**Macaca fascicularis SYNPR Synaptoporin [A0A2K5X4L0]**

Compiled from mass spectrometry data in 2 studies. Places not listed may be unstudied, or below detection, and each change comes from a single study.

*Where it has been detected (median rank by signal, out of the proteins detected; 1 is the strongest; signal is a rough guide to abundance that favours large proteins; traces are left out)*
  cerebral cortex — no. 1600 of 5300 (1 study)
  spinal cord — no. 3200 of 5200 (1 study)

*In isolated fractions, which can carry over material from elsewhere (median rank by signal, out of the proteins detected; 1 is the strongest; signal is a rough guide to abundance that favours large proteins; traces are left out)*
  cerebral cortex, synaptosomes — no. 800 of 7900 (1 study)